# DG 14:1_18:2

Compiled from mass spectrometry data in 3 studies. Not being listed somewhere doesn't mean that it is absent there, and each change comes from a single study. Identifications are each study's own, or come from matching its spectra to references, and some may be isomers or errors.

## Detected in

  head (Drosophila melanogaster); 1 study
  subcutaneous adipose tissue (Homo sapiens); 1 study
  visceral adipose tissue (Homo sapiens); 1 study
  inguinal adipose tissue (Mus musculus); 1 study
  perigonadal adipose tissue (Mus musculus); 1 study